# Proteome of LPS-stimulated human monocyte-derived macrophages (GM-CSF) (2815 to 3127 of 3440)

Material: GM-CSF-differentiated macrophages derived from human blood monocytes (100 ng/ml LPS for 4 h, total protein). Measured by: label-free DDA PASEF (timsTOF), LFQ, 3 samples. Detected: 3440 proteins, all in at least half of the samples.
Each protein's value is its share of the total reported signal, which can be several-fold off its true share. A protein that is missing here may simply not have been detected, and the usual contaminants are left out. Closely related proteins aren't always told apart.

| gene name | accession | protein | amount (ppm) | found in |
| --- | --- | --- | --- | --- |
| TMEM263 | Q8WUH6 | Transmembrane protein 263 | 26 | 3/3 |
| ARMCX3 | Q9UH62 | Armadillo repeat-containing X-linked protein 3 | 26 | 3/3 |
| CPSF1 | Q10570 | Cleavage and polyadenylation specificity factor subunit 1 | 26 | 3/3 |
| PYURF | Q96I23 | Protein preY, mitochondrial | 26 | 3/3 |
| GMDS | O60547 | GDP-mannose 4,6 dehydratase | 26 | 3/3 |
| PSTPIP2 | Q9H939 | Proline-serine-threonine phosphatase-interacting protein 2 | 25 | 3/3 |
| GTPBP4 | Q9BZE4 | GTP-binding protein 4 | 25 | 3/3 |
| EYA3 | Q99504 | Protein phosphatase EYA3 | 25 | 3/3 |
| ODR4 | Q5SWX8 | Protein odr-4 homolog | 25 | 3/3 |
| FAM91A1 | Q658Y4 | Protein FAM91A1 | 25 | 3/3 |
| THRAP3 | Q9Y2W1 | Thyroid hormone receptor-associated protein 3 | 25 | 3/3 |
| ANO6 | Q4KMQ2 | Anoctamin-6 | 25 | 3/3 |
| AP2S1 | P53680 | AP-2 complex subunit sigma | 25 | 3/3 |
| PTPN7 | P35236 | Tyrosine-protein phosphatase non-receptor type 7 | 25 | 3/3 |
| RIPK3 | Q9Y572 | Receptor-interacting serine/threonine-protein kinase 3 | 25 | 3/3 |
| UFSP2 | Q9NUQ7 | Ufm1-specific protease 2 | 25 | 3/3 |
| TGFB1 | P01137 | Transforming growth factor beta-1 proprotein | 25 | 3/3 |
| CLYBL | Q8N0X4 | Citramalyl-CoA lyase, mitochondrial | 25 | 3/3 |
| ACOT8 | O14734 | Acyl-coenzyme A thioesterase 8 | 25 | 3/3 |
| HECTD1 | Q9ULT8 | E3 ubiquitin-protein ligase HECTD1 | 25 | 3/3 |
| PPP2R5A | Q15172 | Serine/threonine-protein phosphatase 2A 56 kDa regulatory subunit alpha isoform | 25 | 3/3 |
| NPEPL1 | Q8NDH3 | Probable aminopeptidase NPEPL1 | 25 | 3/3 |
| HBS1L | Q9Y450 | HBS1-like protein | 25 | 3/3 |
| IKBKB | O14920 | Inhibitor of nuclear factor kappa-B kinase subunit beta | 25 | 3/3 |
| MITF | O75030 | Microphthalmia-associated transcription factor | 25 | 3/3 |
| MYG1 | Q9HB07 | MYG1 exonuclease | 25 | 3/3 |
| STEAP3 | Q658P3 | Metalloreductase STEAP3 | 25 | 3/3 |
| ZCCHC8 | Q6NZY4 | Zinc finger CCHC domain-containing protein 8 | 25 | 3/3 |
| MRPL44 | Q9H9J2 | Large ribosomal subunit protein mL44 | 24 | 3/3 |
| DTX3L | Q8TDB6 | E3 ubiquitin-protein ligase DTX3L | 24 | 3/3 |
| LARS2 | Q15031 | Leucine--tRNA ligase, mitochondrial | 24 | 3/3 |
| SLC16A3 | O15427 | Monocarboxylate transporter 4 | 24 | 3/3 |
| CPSF3 | Q9UKF6 | Cleavage and polyadenylation specificity factor subunit 3 | 24 | 3/3 |
| TFCP2/UBP1 | Q12800 | Alpha-globin transcription factor CP2 | 24 | 3/3 |
| GGA3 | Q9NZ52 | ADP-ribosylation factor-binding protein GGA3 | 24 | 3/3 |
| PML | P29590 | Protein PML | 24 | 3/3 |
| PFKM | P08237 | ATP-dependent 6-phosphofructokinase, muscle type | 24 | 3/3 |
| HERC4 | Q5GLZ8 | Probable E3 ubiquitin-protein ligase HERC4 | 24 | 3/3 |
| IRF2BP2 | Q7Z5L9 | Interferon regulatory factor 2-binding protein 2 | 24 | 3/3 |
| PIK3C3 | Q8NEB9 | Phosphatidylinositol 3-kinase catalytic subunit type 3 | 24 | 3/3 |
| LRG1 | P02750 | Leucine-rich alpha-2-glycoprotein | 24 | 3/3 |
| UNC93B1 | Q9H1C4 | Protein unc-93 homolog B1 | 24 | 3/3 |
| MCU | Q8NE86 | Calcium uniporter protein, mitochondrial | 24 | 3/3 |
| TRA2A | Q13595 | Transformer-2 protein homolog alpha | 24 | 3/3 |
| PQBP1 | O60828 | Polyglutamine-binding protein 1 | 24 | 2/3 |
| HEATR5B | Q9P2D3 | HEAT repeat-containing protein 5B | 24 | 3/3 |
| MX1 | P20591 | Interferon-induced GTP-binding protein Mx1 | 24 | 3/3 |
| P2RX7 | Q99572 | P2X purinoceptor 7 | 24 | 3/3 |
| MRPS18B | Q9Y676 | Small ribosomal subunit protein mS40 | 24 | 3/3 |
| MICU2 | Q8IYU8 | Calcium uptake protein 2, mitochondrial | 24 | 3/3 |
| IRAK4 | Q9NWZ3 | Interleukin-1 receptor-associated kinase 4 | 24 | 3/3 |
| TBRG4 | Q969Z0 | FAST kinase domain-containing protein 4 | 24 | 2/3 |
| AFTPH | Q6ULP2 | Aftiphilin | 24 | 3/3 |
| LDAH | Q9H6V9 | Lipid droplet-associated hydrolase | 24 | 3/3 |
| CD209 | Q9NNX6 | CD209 antigen | 24 | 3/3 |
| IK | Q13123 | Protein Red | 23 | 3/3 |
| HNRNPLL | Q8WVV9 | Heterogeneous nuclear ribonucleoprotein L-like | 23 | 3/3 |
| TMEM11 | P17152 | Transmembrane protein 11, mitochondrial | 23 | 2/3 |
| RAB27A/RAB27B | P51159 | Ras-related protein Rab-27A | 23 | 2/3 |
| PTTG1IP | P53801 | Pituitary tumor-transforming gene 1 protein-interacting protein | 23 | 2/3 |
| GABARAPL1 | Q9H0R8 | Gamma-aminobutyric acid receptor-associated protein-like 1 | 23 | 3/3 |
| ESYT2 | A0FGR8 | Extended synaptotagmin-2 | 23 | 3/3 |
| RIDA | P52758 | 2-iminobutanoate/2-iminopropanoate deaminase | 23 | 3/3 |
| CLEC12A | Q5QGZ9 | C-type lectin domain family 12 member A | 23 | 3/3 |
| ATG5 | Q9H1Y0 | Autophagy protein 5 | 23 | 3/3 |
| DHCR7 | Q9UBM7 | 7-dehydrocholesterol reductase | 23 | 2/3 |
| SNX30 | Q5VWJ9 | Sorting nexin-30 | 23 | 3/3 |
| EFL1 | Q7Z2Z2 | Elongation factor-like GTPase 1 | 23 | 3/3 |
| RBM4 | Q9BWF3 | RNA-binding protein 4 | 23 | 3/3 |
| FLAD1 | Q8NFF5 | FAD synthase | 23 | 3/3 |
| IMPA2 | O14732 | Inositol monophosphatase 2 | 23 | 2/3 |
| ANKRD13A | Q8IZ07 | Ankyrin repeat domain-containing protein 13A | 23 | 2/3 |
| ELMOD2 | Q8IZ81 | ELMO domain-containing protein 2 | 23 | 3/3 |
| NEMF | O60524 | Ribosome quality control complex subunit NEMF | 23 | 3/3 |
| DDX18 | Q9NVP1 | ATP-dependent RNA helicase DDX18 | 23 | 3/3 |
| NOP10 | Q9NPE3 | H/ACA ribonucleoprotein complex subunit 3 | 23 | 3/3 |
| DAP3 | P51398 | Small ribosomal subunit protein mS29 | 23 | 3/3 |
| NXF1 | Q9UBU9 | Nuclear RNA export factor 1 | 23 | 3/3 |
| RAB20 | Q9NX57 | Ras-related protein Rab-20 | 23 | 3/3 |
| CISD1 | Q9NZ45 | CDGSH iron-sulfur domain-containing protein 1 | 23 | 3/3 |
| RHOF | Q9HBH0 | Rho-related GTP-binding protein RhoF | 23 | 3/3 |
| SMCHD1 | A6NHR9 | Structural maintenance of chromosomes flexible hinge domain-containing protein 1 | 23 | 3/3 |
| KRAS | P01116 | GTPase KRas | 23 | 2/3 |
| CUL1 | Q13616 | Cullin-1 | 23 | 3/3 |
| NADK2 | Q4G0N4 | NAD kinase 2, mitochondrial | 23 | 3/3 |
| VCPIP1 | Q96JH7 | Deubiquitinating protein VCPIP1 | 23 | 3/3 |
| ROGDI | Q9GZN7 | Protein rogdi homolog | 23 | 3/3 |
| CD2AP | Q9Y5K6 | CD2-associated protein | 23 | 3/3 |
| ALDH5A1 | P51649 | Succinate-semialdehyde dehydrogenase, mitochondrial | 23 | 3/3 |
| THBS1 | P07996 | Thrombospondin-1 | 23 | 3/3 |
| HTRA2 | O43464 | Serine protease HTRA2, mitochondrial | 23 | 3/3 |
| DDX46 | Q7L014 | Probable ATP-dependent RNA helicase DDX46 | 23 | 3/3 |
| LDHD | Q86WU2 | Probable D-lactate dehydrogenase, mitochondrial | 23 | 3/3 |
| UXS1 | Q8NBZ7 | UDP-glucuronic acid decarboxylase 1 | 23 | 3/3 |
| ATP5F1E/ATP5F1EP2 | P56381 | ATP synthase F(1) complex subunit epsilon, mitochondrial | 23 | 2/3 |
| NUP98 | P52948 | Nuclear pore complex protein Nup98-Nup96 | 23 | 3/3 |
| DRAP1 | Q14919 | Dr1-associated corepressor | 23 | 3/3 |
| AHCYL2 | Q96HN2 | Adenosylhomocysteinase 3 | 23 | 3/3 |
| INHBA | P08476 | Inhibin beta A chain | 23 | 2/3 |
| RAP2A | P10114 | Ras-related protein Rap-2a | 23 | 3/3 |
| MRPL37 | Q9BZE1 | Large ribosomal subunit protein mL37 | 23 | 3/3 |
| MRPL39 | Q9NYK5 | Large ribosomal subunit protein mL39 | 22 | 3/3 |
| CD99 | P14209 | CD99 antigen | 22 | 3/3 |
| YIPF4 | Q9BSR8 | Protein YIPF4 | 22 | 3/3 |
| GPKOW | Q92917 | G-patch domain and KOW motifs-containing protein | 22 | 3/3 |
| SYNJ1 | O43426 | Synaptojanin-1 | 22 | 3/3 |
| C9orf78 | Q9NZ63 | Splicing factor C9orf78 | 22 | 3/3 |
| IFIT2 | P09913 | Interferon-induced protein with tetratricopeptide repeats 2 | 22 | 3/3 |
| RAB24 | Q969Q5 | Ras-related protein Rab-24 | 22 | 3/3 |
| TMX4 | Q9H1E5 | Thioredoxin-related transmembrane protein 4 | 22 | 3/3 |
| DAGLB | Q8NCG7 | Diacylglycerol lipase-beta | 22 | 3/3 |
| TBCD | Q9BTW9 | Tubulin-specific chaperone D | 22 | 2/3 |
| RABGEF1 | Q9UJ41 | Rab5 GDP/GTP exchange factor | 22 | 3/3 |
| MTOR | P42345 | Serine/threonine-protein kinase mTOR | 22 | 3/3 |
| LMF2 | Q9BU23 | Lipase maturation factor 2 | 22 | 3/3 |
| PRRC2A | P48634 | Protein PRRC2A | 22 | 3/3 |
| EXOC3 | O60645 | Exocyst complex component 3 | 22 | 3/3 |
| UEVLD | Q8IX04 | Ubiquitin-conjugating enzyme E2 variant 3 | 22 | 3/3 |
| CELF1 | Q92879 | CUGBP Elav-like family member 1 | 22 | 3/3 |
| WDSUB1 | Q8N9V3 | WD repeat, SAM and U-box domain-containing protein 1 | 22 | 3/3 |
| PFDN5 | Q99471 | Prefoldin subunit 5 | 22 | 3/3 |
| ACBD5 | Q5T8D3 | Acyl-CoA-binding domain-containing protein 5 | 22 | 3/3 |
| SMAP1 | Q8IYB5 | Stromal membrane-associated protein 1 | 22 | 3/3 |
| NR3C1 | P04150 | Glucocorticoid receptor | 22 | 2/3 |
| UBE3C | Q15386 | Ubiquitin-protein ligase E3C | 22 | 3/3 |
| ZNF326 | Q5BKZ1 | DBIRD complex subunit ZNF326 | 22 | 3/3 |
| MTRES1 | Q9P0P8 | Mitochondrial transcription rescue factor 1 | 22 | 3/3 |
| PAXX | Q9BUH6 | Protein PAXX | 22 | 3/3 |
| LARP4B | Q92615 | La-related protein 4B | 22 | 3/3 |
| EHHADH | Q08426 | Peroxisomal bifunctional enzyme | 22 | 3/3 |
| VPS33A | Q96AX1 | Vacuolar protein sorting-associated protein 33A | 22 | 3/3 |
| NLRP2 | Q9NX02 | NACHT, LRR and PYD domains-containing protein 2 | 22 | 3/3 |
| ATG4C | Q96DT6 | Cysteine protease ATG4C | 22 | 3/3 |
| YLPM1 | P49750 | YLP motif-containing protein 1 | 22 | 3/3 |
| PRPF4 | O43172 | U4/U6 small nuclear ribonucleoprotein Prp4 | 22 | 3/3 |
| CCRL2 | O00421 | C-C chemokine receptor-like 2 | 22 | 3/3 |
| UQCC2 | Q9BRT2 | Ubiquinol-cytochrome c reductase complex assembly factor 2 | 22 | 3/3 |
| SEC62 | Q99442 | Translocation protein SEC62 | 22 | 3/3 |
| STARD7 | Q9NQZ5 | StAR-related lipid transfer protein 7, mitochondrial | 22 | 3/3 |
| TGFBRAP1 | Q8WUH2 | Transforming growth factor-beta receptor-associated protein 1 | 22 | 3/3 |
| TTC39B | Q5VTQ0 | Tetratricopeptide repeat protein 39B | 22 | 2/3 |
| TERF2IP | Q9NYB0 | Telomeric repeat-binding factor 2-interacting protein 1 | 22 | 2/3 |
| STX18 | Q9P2W9 | Syntaxin-18 | 22 | 3/3 |
| PAPOLA | P51003 | Poly(A) polymerase alpha | 22 | 3/3 |
| SERPING1 | P05155 | Plasma protease C1 inhibitor | 21 | 3/3 |
| SARAF | Q96BY9 | Store-operated calcium entry-associated regulatory factor | 21 | 3/3 |
| MCM4 | P33991 | DNA replication licensing factor MCM4 | 21 | 3/3 |
| BORCS6 | Q96GS4 | BLOC-1-related complex subunit 6 | 21 | 3/3 |
| EMC8 | O43402 | ER membrane protein complex subunit 8 | 21 | 3/3 |
| ELANE | P08246 | Neutrophil elastase | 21 | 3/3 |
| GALNT7 | Q86SF2 | N-acetylgalactosaminyltransferase 7 | 21 | 3/3 |
| COMMD8 | Q9NX08 | COMM domain-containing protein 8 | 21 | 3/3 |
| PRPF40A | O75400 | Pre-mRNA-processing factor 40 homolog A | 21 | 3/3 |
| ITGAV | P06756 | Integrin alpha-V | 21 | 3/3 |
| FUOM | A2VDF0 | Fucose mutarotase | 21 | 3/3 |
| TPRG1L | Q5T0D9 | Tumor protein p63-regulated gene 1-like protein | 21 | 2/3 |
| NUP88 | Q99567 | Nuclear pore complex protein Nup88 | 21 | 3/3 |
| RASSF4 | Q9H2L5 | Ras association domain-containing protein 4 | 21 | 3/3 |
| AKAP13 | Q12802 | A-kinase anchor protein 13 | 21 | 3/3 |
| UBAP1 | Q9NZ09 | Ubiquitin-associated protein 1 | 21 | 2/3 |
| MAN1A1 | P33908 | Mannosyl-oligosaccharide 1,2-alpha-mannosidase IA | 21 | 2/3 |
| FYB1 | O15117 | FYN-binding protein 1 | 21 | 2/3 |
| SPG11 | Q96JI7 | Spatacsin | 21 | 2/3 |
| CSNK1A1/CSNK1A1L | P48729 | Casein kinase I isoform alpha | 21 | 2/3 |
| PPP2R5E | Q16537 | Serine/threonine-protein phosphatase 2A 56 kDa regulatory subunit epsilon isoform | 21 | 2/3 |
| MFF | Q9GZY8 | Mitochondrial fission factor | 21 | 3/3 |
| DTD1 | Q8TEA8 | D-aminoacyl-tRNA deacylase 1 | 21 | 2/3 |
| FBXW11/BTRC | Q9UKB1 | F-box/WD repeat-containing protein 11 | 21 | 3/3 |
| SRSF5 | Q13243 | Serine/arginine-rich splicing factor 5 | 21 | 3/3 |
| GBF1 | Q92538 | Golgi-specific brefeldin A-resistance guanine nucleotide exchange factor 1 | 21 | 3/3 |
| ITGB3 | P05106 | Integrin beta-3 | 21 | 3/3 |
| GNPTG | Q9UJJ9 | N-acetylglucosamine-1-phosphotransferase subunit gamma | 21 | 2/3 |
| DTYMK | P23919 | Thymidylate kinase | 21 | 3/3 |
| GNA11 | P29992 | Guanine nucleotide-binding protein subunit alpha-11 | 21 | 2/3 |
| STXBP1 | P61764 | Syntaxin-binding protein 1 | 21 | 3/3 |
| DOCK5 | Q9H7D0 | Dedicator of cytokinesis protein 5 | 21 | 3/3 |
| ACOX3 | O15254 | Peroxisomal acyl-coenzyme A oxidase 3 | 21 | 3/3 |
| ALDH1B1 | P30837 | Aldehyde dehydrogenase X, mitochondrial | 21 | 3/3 |
| MMAA | Q8IVH4 | Methylmalonic aciduria type A protein, mitochondrial | 21 | 2/3 |
| KLC4 | Q9NSK0 | Kinesin light chain 4 | 21 | 3/3 |
| NOMO1 | Q15155 | BOS complex subunit NOMO1 | 21 | 3/3 |
| MRPL40 | Q9NQ50 | Large ribosomal subunit protein mL40 | 21 | 3/3 |
| SART3 | Q15020 | Spliceosome associated factor 3, U4/U6 recycling protein | 21 | 3/3 |
| STARD4 | Q96DR4 | StAR-related lipid transfer protein 4 | 21 | 3/3 |
| CD36 | P16671 | Platelet glycoprotein 4 | 21 | 3/3 |
| LDLRAP1 | Q5SW96 | Low density lipoprotein receptor adapter protein 1 | 21 | 3/3 |
| DRG2 | P55039 | Developmentally-regulated GTP-binding protein 2 | 21 | 3/3 |
| UBE2F | Q969M7 | NEDD8-conjugating enzyme UBE2F | 21 | 2/3 |
| BORCS5 | Q969J3 | BLOC-1-related complex subunit 5 | 21 | 3/3 |
| AGPAT3 | Q9NRZ7 | 1-acyl-sn-glycerol-3-phosphate acyltransferase gamma | 21 | 2/3 |
| AIFM2 | Q9BRQ8 | Ferroptosis suppressor protein 1 | 21 | 3/3 |
| S100P | P25815 | Protein S100-P | 21 | 2/3 |
| SPPL2A | Q8TCT8 | Signal peptide peptidase-like 2A | 21 | 2/3 |
| CHMP2B | Q9UQN3 | Charged multivesicular body protein 2b | 20 | 3/3 |
| PCID2 | Q5JVF3 | PCI domain-containing protein 2 | 20 | 2/3 |
| ERC1 | Q8IUD2 | ELKS/Rab6-interacting/CAST family member 1 | 20 | 3/3 |
| ZFR | Q96KR1 | Zinc finger RNA-binding protein | 20 | 3/3 |
| MAPK13 | O15264 | Mitogen-activated protein kinase 13 | 20 | 2/3 |
| ARL11 | Q969Q4 | ADP-ribosylation factor-like protein 11 | 20 | 3/3 |
| FGD4 | Q96M96 | FYVE, RhoGEF and PH domain-containing protein 4 | 20 | 3/3 |
| FAIM | Q9NVQ4 | Fas apoptotic inhibitory molecule 1 | 20 | 3/3 |
| NMD3 | Q96D46 | 60S ribosomal export protein NMD3 | 20 | 3/3 |
| MRPL38 | Q96DV4 | Large ribosomal subunit protein mL38 | 20 | 3/3 |
| ARAF/RAF1/BRAF | P10398 | Serine/threonine-protein kinase A-Raf | 20 | 3/3 |
| PPME1 | Q9Y570 | Protein phosphatase methylesterase 1 | 20 | 3/3 |
| TDP2 | O95551 | Tyrosyl-DNA phosphodiesterase 2 | 20 | 3/3 |
| TRAPPC11 | Q7Z392 | Trafficking protein particle complex subunit 11 | 20 | 3/3 |
| MAP2K4 | P45985 | Dual specificity mitogen-activated protein kinase kinase 4 | 20 | 2/3 |
| DOCK7 | Q96N67 | Dedicator of cytokinesis protein 7 | 20 | 2/3 |
| VWA8 | A3KMH1 | von Willebrand factor A domain-containing protein 8 | 20 | 3/3 |
| PUM1 | Q14671 | Pumilio homolog 1 | 20 | 3/3 |
| ATAD1 | Q8NBU5 | Outer mitochondrial transmembrane helix translocase | 20 | 3/3 |
| BLOC1S3 | Q6QNY0 | Biogenesis of lysosome-related organelles complex 1 subunit 3 | 20 | 3/3 |
| MAVS | Q7Z434 | Mitochondrial antiviral-signaling protein | 20 | 3/3 |
| SPATA13 | Q96N96 | Spermatogenesis-associated protein 13 | 20 | 3/3 |
| DCAF7 | P61962 | DDB1- and CUL4-associated factor 7 | 20 | 2/3 |
| WDR81 | Q562E7 | WD repeat-containing protein 81 | 20 | 3/3 |
| ISOC2 | Q96AB3 | Isochorismatase domain-containing protein 2 | 20 | 3/3 |
| RIPK1 | Q13546 | Receptor-interacting serine/threonine-protein kinase 1 | 20 | 3/3 |
| CSTF3 | Q12996 | Cleavage stimulation factor subunit 3 | 20 | 3/3 |
| ZDHHC5 | Q9C0B5 | Palmitoyltransferase ZDHHC5 | 20 | 2/3 |
| DNAJB12 | Q9NXW2 | DnaJ homolog subfamily B member 12 | 20 | 3/3 |
| RAP1GAP | P47736 | Rap1 GTPase-activating protein 1 | 20 | 3/3 |
| RAD50 | Q92878 | DNA repair protein RAD50 | 20 | 3/3 |
| RDH14 | Q9HBH5 | Retinol dehydrogenase 14 | 20 | 3/3 |
| TREX1 | Q9NSU2 | Three-prime repair exonuclease 1 | 20 | 3/3 |
| MAP4K4 | O95819 | Mitogen-activated protein kinase kinase kinase kinase 4 | 20 | 2/3 |
| MLYCD | O95822 | Malonyl-CoA decarboxylase, mitochondrial | 20 | 3/3 |
| MTM1 | Q13496 | Myotubularin | 20 | 3/3 |
| MRPL49 | Q13405 | Large ribosomal subunit protein mL49 | 20 | 2/3 |
| SNX17 | Q15036 | Sorting nexin-17 | 20 | 3/3 |
| PIK3R4 | Q99570 | Phosphoinositide 3-kinase regulatory subunit 4 | 20 | 3/3 |
| EML3 | Q32P44 | Echinoderm microtubule-associated protein-like 3 | 20 | 3/3 |
| SCYL2 | Q6P3W7 | SCY1-like protein 2 | 19 | 3/3 |
| USP19 | O94966 | Ubiquitin carboxyl-terminal hydrolase 19 | 19 | 2/3 |
| MRPL17 | Q9NRX2 | Large ribosomal subunit protein bL17m | 19 | 3/3 |
| ATXN2 | Q99700 | Ataxin-2 | 19 | 3/3 |
| TRNT1 | Q96Q11 | CCA tRNA nucleotidyltransferase 1, mitochondrial | 19 | 3/3 |
| DTNBP1 | Q96EV8 | Dysbindin | 19 | 3/3 |
| GNL3 | Q9BVP2 | Guanine nucleotide-binding protein-like 3 | 19 | 3/3 |
| DHX30 | Q7L2E3 | ATP-dependent RNA helicase DHX30 | 19 | 3/3 |
| TRMT2A | Q8IZ69 | tRNA (uracil-5-)-methyltransferase homolog A | 19 | 3/3 |
| MARK2 | Q7KZI7 | Serine/threonine-protein kinase MARK2 | 19 | 3/3 |
| SPRYD7 | Q5W111 | SPRY domain-containing protein 7 | 19 | 3/3 |
| BST1 | Q10588 | ADP-ribosyl cyclase/cyclic ADP-ribose hydrolase 2 | 19 | 3/3 |
| NPTN | Q9Y639 | Neuroplastin | 19 | 3/3 |
| CUL4A | Q13619 | Cullin-4A | 19 | 3/3 |
| BLOC1S4 | Q9NUP1 | Biogenesis of lysosome-related organelles complex 1 subunit 4 | 19 | 3/3 |
| CHD1L | Q86WJ1 | Chromodomain-helicase-DNA-binding protein 1-like | 19 | 3/3 |
| SDF4 | Q9BRK5 | 45 kDa calcium-binding protein | 19 | 3/3 |
| MRPL19 | P49406 | Large ribosomal subunit protein bL19m | 19 | 3/3 |
| ATAD3B | Q5T9A4 | ATPase family AAA domain-containing protein 3B | 19 | 3/3 |
| RAVER1 | Q8IY67 | Ribonucleoprotein PTB-binding 1 | 19 | 3/3 |
| ATPAF2 | Q8N5M1 | ATP synthase mitochondrial F1 complex assembly factor 2 | 19 | 3/3 |
| OTUD4 | Q01804 | OTU domain-containing protein 4 | 19 | 3/3 |
| PGGT1B | P53609 | Geranylgeranyl transferase type-1 subunit beta | 19 | 3/3 |
| SDHAF2 | Q9NX18 | Succinate dehydrogenase assembly factor 2, mitochondrial | 19 | 3/3 |
| DHRS7B | Q6IAN0 | Dehydrogenase/reductase SDR family member 7B | 19 | 3/3 |
| SLC4A2 | P04920 | Anion exchange protein 2 | 19 | 3/3 |
| GOLGA5 | Q8TBA6 | Golgin subfamily A member 5 | 19 | 3/3 |
| ELF1 | P32519 | ETS-related transcription factor Elf-1 | 19 | 3/3 |
| ABCC3 | O15438 | ATP-binding cassette sub-family C member 3 | 19 | 3/3 |
| DNAJC5 | Q9H3Z4 | DnaJ homolog subfamily C member 5 | 19 | 2/3 |
| RWDD1 | Q9H446 | RWD domain-containing protein 1 | 19 | 3/3 |
| STAMBP | O95630 | STAM-binding protein | 19 | 2/3 |
| IL4I1 | Q96RQ9 | L-amino-acid oxidase | 19 | 3/3 |
| ENG | P17813 | Endoglin | 19 | 3/3 |
| INTS14 | Q96SY0 | Integrator complex subunit 14 | 18 | 3/3 |
| COG7 | P83436 | Conserved oligomeric Golgi complex subunit 7 | 18 | 3/3 |
| TRIP4 | Q15650 | Activating signal cointegrator 1 | 18 | 3/3 |
| MRPS7 | Q9Y2R9 | Small ribosomal subunit protein uS7m | 18 | 3/3 |
| PDS5B | Q9NTI5 | Sister chromatid cohesion protein PDS5 homolog B | 18 | 3/3 |
| CIAPIN1 | Q6FI81 | Anamorsin | 18 | 3/3 |
| MCMBP | Q9BTE3 | Mini-chromosome maintenance complex-binding protein | 18 | 3/3 |
| MAP3K20 | Q9NYL2 | Mitogen-activated protein kinase kinase kinase 20 | 18 | 3/3 |
| TRIM4 | Q9C037 | E3 ubiquitin-protein ligase TRIM4 | 18 | 3/3 |
| SYNGR2 | O43760 | Synaptogyrin-2 | 18 | 2/3 |
| VPS45 | Q9NRW7 | Vacuolar protein sorting-associated protein 45 | 18 | 3/3 |
| NOL6 | Q9H6R4 | Nucleolar protein 6 | 18 | 3/3 |
| PANK2 | Q9BZ23 | Pantothenate kinase 2, mitochondrial | 18 | 3/3 |
| ROCK2 | O75116 | Rho-associated protein kinase 2 | 18 | 3/3 |
| DCP1A | Q9NPI6 | mRNA-decapping enzyme 1A | 18 | 3/3 |
| LILRB2 | Q8N423 | Leukocyte immunoglobulin-like receptor subfamily B member 2 | 18 | 3/3 |
| HDAC10 | Q969S8 | Polyamine deacetylase HDAC10 | 18 | 2/3 |
| EIF5B | O60841 | Eukaryotic translation initiation factor 5B | 18 | 3/3 |
| RRP8 | O43159 | Ribosomal RNA-processing protein 8 | 18 | 3/3 |
| KIAA2013 | Q8IYS2 | Uncharacterized protein KIAA2013 | 18 | 2/3 |
| POLR2I | P36954 | DNA-directed RNA polymerase II subunit RPB9 | 18 | 3/3 |
| PAK1 | Q13153 | Serine/threonine-protein kinase PAK 1 | 18 | 3/3 |
| TMEM106B | Q9NUM4 | Transmembrane protein 106B | 18 | 2/3 |
| NTMT1 | Q9BV86 | N-terminal Xaa-Pro-Lys N-methyltransferase 1 | 18 | 3/3 |
| CHMP3 | Q9Y3E7 | Charged multivesicular body protein 3 | 18 | 2/3 |
| MYL9 | P24844 | Myosin regulatory light polypeptide 9 | 18 | 3/3 |
| TMEM214 | Q6NUQ4 | Transmembrane protein 214 | 18 | 2/3 |
| OTULIN | Q96BN8 | Ubiquitin thioesterase otulin | 18 | 2/3 |
| GPD1 | P21695 | Glycerol-3-phosphate dehydrogenase [NAD(+)], cytoplasmic | 18 | 3/3 |
| SRRM2 | Q9UQ35 | Serine/arginine repetitive matrix protein 2 | 18 | 3/3 |
| FRG1 | Q14331 | Protein FRG1 | 18 | 2/3 |
| HECTD3 | Q5T447 | E3 ubiquitin-protein ligase HECTD3 | 18 | 3/3 |
| SERPINA3 | P01011 | Alpha-1-antichymotrypsin | 18 | 3/3 |
| APAF1 | O14727 | Apoptotic protease-activating factor 1 | 18 | 3/3 |
| STRN4 | Q9NRL3 | Striatin-4 | 17 | 2/3 |
| GALNT12 | Q8IXK2 | Polypeptide N-acetylgalactosaminyltransferase 12 | 17 | 3/3 |
| MRPS28 | Q9Y2Q9 | Small ribosomal subunit protein bS1m | 17 | 2/3 |
| SLAMF7 | Q9NQ25 | SLAM family member 7 | 17 | 3/3 |
| MFN2 | O95140 | Mitofusin-2 | 17 | 3/3 |
| ILKAP | Q9H0C8 | Integrin-linked kinase-associated serine/threonine phosphatase 2C | 17 | 3/3 |
| LDLR | P01130 | Low-density lipoprotein receptor | 17 | 3/3 |
| WBP11 | Q9Y2W2 | WW domain-binding protein 11 | 17 | 3/3 |
| YARS2 | Q9Y2Z4 | Tyrosine--tRNA ligase, mitochondrial | 17 | 3/3 |
| TCF25 | Q9BQ70 | Ribosome quality control complex subunit TCF25 | 17 | 2/3 |
| RIN3 | Q8TB24 | Ras and Rab interactor 3 | 17 | 3/3 |
| FUNDC2 | Q9BWH2 | FUN14 domain-containing protein 2 | 17 | 3/3 |